## LOC100282690 NAD-dependent epimerase/dehydratase domain-containing protein, Zea mays [B4FUI0]

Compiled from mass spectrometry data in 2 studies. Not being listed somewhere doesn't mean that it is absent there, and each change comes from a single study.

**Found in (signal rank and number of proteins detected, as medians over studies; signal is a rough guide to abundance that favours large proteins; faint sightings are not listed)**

• root | #600 of 3100 (2 studies, 540 to 660)
• leaf | #510 of 1500 (1 study)

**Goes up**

• PEG osmotic stress vs control in tolerant line, in leaves of popcorn maize seedlings of the osmotic-tolerant inbred line 1824-2: 1.7x (n=3)